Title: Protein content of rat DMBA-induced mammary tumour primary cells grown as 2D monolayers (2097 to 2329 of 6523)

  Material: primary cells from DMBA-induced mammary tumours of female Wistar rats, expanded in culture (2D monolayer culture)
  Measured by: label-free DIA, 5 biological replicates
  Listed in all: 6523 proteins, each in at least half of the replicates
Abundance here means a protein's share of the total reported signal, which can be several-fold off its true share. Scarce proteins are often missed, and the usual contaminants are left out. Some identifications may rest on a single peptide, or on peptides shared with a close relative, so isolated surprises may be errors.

2097. Heatr5a: 66 ppm
2098. Myo1e: 66 ppm
2099. Lamc2: 66 ppm
2100. Stxbp1: 66 ppm
2101. Aacs: 66 ppm
2102. Rabgap1: 66 ppm
2103. Tcerg1: 66 ppm
2104. Vps25: 65 ppm
2105. Sec23ip: 65 ppm
2106. Zswim8: 65 ppm
2107. Fam98a: 65 ppm
2108. Coa4: 65 ppm
2109. Clcc1: 65 ppm
2110. Eif2ak2: 65 ppm
2111. Nudt3: 65 ppm
2112. Acadsb: 65 ppm
2113. Cwf19l1: 65 ppm
2114. ENSRNOG00000068816: 65 ppm
2115. Atp6v1g1: 65 ppm
2116. Nipsnap3a: 65 ppm
2117. Ndufaf7: 65 ppm
2118. Smu1: 65 ppm
2119. Atp6v0c: 65 ppm
2120. Rps6ka3: 65 ppm
2121. Srsf10: 65 ppm
2122. AABR07034438.1: 65 ppm
2123. Baiap2: 65 ppm
2124. Ttc27: 65 ppm
2125. Aspscr1: 65 ppm
2126. Zfp36l2: 65 ppm
2127. Acp6: 64 ppm
2128. Ppp1r2: 64 ppm
2129. Snapin: 64 ppm
2130. Sntb2: 64 ppm
2131. Samd9l1: 64 ppm
2132. Swi5: 64 ppm
2133. Afg3l2: 64 ppm
2134. Tsnax: 64 ppm
2135. Polr1f: 64 ppm
2136. Arhgap17: 64 ppm
2137. Golgb1: 64 ppm
2138. Ankmy2: 64 ppm
2139. Romo1: 64 ppm
2140. Ttc1: 64 ppm
2141. Arhgef2: 64 ppm
2142. Dnajc8: 64 ppm
2143. Pitrm1: 64 ppm
2144. Naa11: 64 ppm
2145. Borcs5: 64 ppm
2146. Necap1: 63 ppm
2147. Parp1: 63 ppm
2148. Utrn: 63 ppm
2149. Ssrp1: 63 ppm
2150. Stau1: 63 ppm
2151. Lsm12: 63 ppm
2152. Pdcd10: 63 ppm
2153. Eftud2: 63 ppm
2154. Pank4: 63 ppm
2155. Mrps26: 63 ppm
2156. Cd151: 63 ppm
2157. Ap1g1: 63 ppm
2158. Cd2bp2: 63 ppm
2159. Apip: 63 ppm
2160. Plxnb2: 63 ppm
2161. ENSRNOG00000064147: 63 ppm
2162. Cdc23: 63 ppm
2163. Isoc1: 63 ppm
2164. Lnpep: 63 ppm
2165. Magt1: 63 ppm
2166. P2rx4: 63 ppm
2167. Cybc1: 62 ppm
2168. Skic8: 62 ppm
2169. Aak1: 62 ppm
2170. Rilpl1: 62 ppm
2171. Nnmt: 62 ppm
2172. Dhrs7b: 62 ppm
2173. Myo1b: 62 ppm
2174. Pitpnc1: 62 ppm
2175. Pafah1b3: 62 ppm
2176. Acsl3: 62 ppm
2177. Mrps6: 62 ppm
2178. Pcp4: 62 ppm
2179. Eif2b4: 62 ppm
2180. Pex10: 62 ppm
2181. Arfip2: 62 ppm
2182. Ehbp1l1: 62 ppm
2183. Fip1l1: 62 ppm
2184. Idi1: 62 ppm
2185. Sh3glb2: 62 ppm
2186. ENSRNOG00000066766: 62 ppm
2187. Pelo: 62 ppm
2188. Timm10: 62 ppm
2189. Nt5c2: 62 ppm
2190. Atp2b4/Atp2b1: 62 ppm
2191. Rnaset2-ps1: 62 ppm
2192. Ppm1f: 62 ppm
2193. Adprs: 62 ppm
2194. Cant1: 61 ppm
2195. Ube2o: 61 ppm
2196. Dock7: 61 ppm
2197. Bicd2: 61 ppm
2198. Hnrnpul2: 61 ppm
2199. Chmp3: 61 ppm
2200. Acsl5/Acsl1: 61 ppm
2201. Chmp2b: 61 ppm
2202. Gigyf2: 61 ppm
2203. Ndufs2: 61 ppm
2204. Tgs1: 61 ppm
2205. Apool: 61 ppm
2206. Clns1a: 61 ppm
2207. Apbb1ip: 61 ppm
2208. Zfp330: 61 ppm
2209. Mpi: 61 ppm
2210. Mmp3: 61 ppm
2211. Agps: 61 ppm
2212. Ano10: 61 ppm
2213. Setd7: 61 ppm
2214. Tbcd: 61 ppm
2215. Plscr3: 61 ppm
2216. Mob1a: 61 ppm
2217. Atg3: 60 ppm
2218. Csk: 60 ppm
2219. Spart: 60 ppm
2220. Tubgcp2: 60 ppm
2221. Slc25a12: 60 ppm
2222. Aif1l: 60 ppm
2223. Ccs: 60 ppm
2224. Ufl1: 60 ppm
2225. Odr4: 60 ppm
2226. Ddx39a: 60 ppm
2227. Cds2: 60 ppm
2228. Cul3: 60 ppm
2229. Pdgfra: 60 ppm
2230. Fkbp5: 60 ppm
2231. Pygl: 60 ppm
2232. Appl1: 59 ppm
2233. Sephs1: 59 ppm
2234. Snx4: 59 ppm
2235. Clip2: 59 ppm
2236. Gusb: 59 ppm
2237. Ube2h: 59 ppm
2238. Arln: 59 ppm
2239. Hdac2: 59 ppm
2240. Strn3: 59 ppm
2241. Ppt1: 59 ppm
2242. Ddrgk1: 59 ppm
2243. Cmc2: 59 ppm
2244. Nop10: 59 ppm
2245. Soat1: 59 ppm
2246. Usp3: 59 ppm
2247. Strn4: 59 ppm
2248. Lrrc58: 59 ppm
2249. Ro60: 59 ppm
2250. Tnpo3: 59 ppm
2251. Aida: 59 ppm
2252. Nr2c2ap: 59 ppm
2253. Bpgm: 59 ppm
2254. Camlg: 59 ppm
2255. Nfu1: 59 ppm
2256. Fads3: 58 ppm
2257. Zfyve1: 58 ppm
2258. Gga1: 58 ppm
2259. Tgfb1i1: 58 ppm
2260. Supt5h: 58 ppm
2261. Asrgl1: 58 ppm
2262. Snu13: 58 ppm
2263. Asap1: 58 ppm
2264. Strn: 58 ppm
2265. Kirrel1: 58 ppm
2266. Eif1ax: 58 ppm
2267. Ak4: 58 ppm
2268. Bcas2: 58 ppm
2269. Rab3a: 58 ppm
2270. Mybbp1a: 58 ppm
2271. Timm50: 58 ppm
2272. Mrpl58: 58 ppm
2273. Fadd: 57 ppm
2274. Dek: 57 ppm
2275. Ncam1: 57 ppm
2276. Sh3kbp1: 57 ppm
2277. Sbno1: 57 ppm
2278. Atp6v0a1: 57 ppm
2279. Amph: 57 ppm
2280. Dctn3: 57 ppm
2281. Ndufa5: 57 ppm
2282. Dpp8: 57 ppm
2283. Hnrnpul1: 57 ppm
2284. Wdhd1: 57 ppm
2285. Chchd5: 57 ppm
2286. Agpat1: 57 ppm
2287. Rnf7: 57 ppm
2288. Ifi35: 57 ppm
2289. Dynlt1: 57 ppm
2290. Ndufa9: 57 ppm
2291. Srgap2: 57 ppm
2292. Nmes1: 57 ppm
2293. Elmod2: 57 ppm
2294. Fndc3a: 57 ppm
2295. Col6a2: 57 ppm
2296. Dhrsx: 56 ppm
2297. Eif2b1: 56 ppm
2298. Sod3: 56 ppm
2299. Trip6: 56 ppm
2300. Commd6: 56 ppm
2301. Snrpa1: 56 ppm
2302. Bckdha: 56 ppm
2303. Pdcl3: 56 ppm
2304. Opa1: 56 ppm
2305. Gpnmb: 56 ppm
2306. Apod: 56 ppm
2307. Ddx42: 56 ppm
2308. Commd5: 56 ppm
2309. Selenbp1: 56 ppm
2310. Itpr3: 56 ppm
2311. Acadm: 56 ppm
2312. LOC102556096: 56 ppm
2313. Xpot: 56 ppm
2314. Uchl5: 56 ppm
2315. Eef1e1: 56 ppm
2316. Prpf8: 56 ppm
2317. S100a1: 56 ppm
2318. Tbl1xr1: 56 ppm
2319. Tmem205: 56 ppm
2320. Nhlrc3: 56 ppm
2321. Rfc2: 56 ppm
2322. Slc35b2: 56 ppm
2323. Arhgef7: 56 ppm
2324. Kdm1a: 56 ppm
2325. Fen1: 56 ppm
2326. Cdc42ep4: 56 ppm
2327. Pklr: 56 ppm
2328. Nrbp1: 56 ppm
2329. Fto: 56 ppm